Title: SPCC4G3.13c (CUE domain-containing protein 4, mitochondrial), Schizosaccharomyces pombe

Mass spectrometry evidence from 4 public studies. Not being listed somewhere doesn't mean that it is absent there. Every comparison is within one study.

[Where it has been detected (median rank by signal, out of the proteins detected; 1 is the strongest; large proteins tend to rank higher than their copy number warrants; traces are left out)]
- cultured cells	rank 1500 of 3000 (2 studies, 1300 to 1700)

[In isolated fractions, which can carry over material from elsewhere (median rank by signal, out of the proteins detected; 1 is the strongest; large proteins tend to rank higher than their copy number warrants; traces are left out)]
- cultured cells, culture medium	rank 610 of 2800 (1 study)

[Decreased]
- phosphate-free medium for 12 h vs before starvation, in Schizosaccharomyces pombe whole-cell lysates: 1.4-fold
- phosphate-free medium for 24 h vs before starvation, in Schizosaccharomyces pombe whole-cell lysates: 2.5-fold
- phosphate starvation for 12 h vs phosphate-replete medium, in culture medium of Schizosaccharomyces pombe cells grown in defined synthetic medium for 12 h: 2.5-fold (n=3)